Title: Os04g0405100 (Os04g0405100 protein), Oryza sativa [A0A0P0W9R6]

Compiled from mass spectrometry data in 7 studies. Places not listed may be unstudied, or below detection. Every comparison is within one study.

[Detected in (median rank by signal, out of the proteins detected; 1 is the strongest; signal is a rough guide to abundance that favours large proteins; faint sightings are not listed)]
* cultured cells  #660 of 1900 (1 study)
* seed  #1300 of 6000 (1 study)
* leaf  #2400 of 7700 (4 studies, 1800 to 3100)
* seedling  #1900 of 4200 (1 study)
* shoot (Oryza sativa with Rhizoctonia solani)  #2400 of 4300 (1 study)
* shoot  #2500 of 4300 (1 study)